# TGGT1_214210 rRNA pseudouridine synthase, Toxoplasma gondii

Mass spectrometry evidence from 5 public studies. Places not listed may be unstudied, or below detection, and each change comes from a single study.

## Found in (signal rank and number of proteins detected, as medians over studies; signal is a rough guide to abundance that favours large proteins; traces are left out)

  tachyzoites | rank 380 of 4400 (3 studies, 380 to 550)
  cultured cells | rank 550 of 2600 (1 study)

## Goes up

  Toxoplasma gondii infection vs uninfected [cultured human cells]: quantified only in infected (n=6)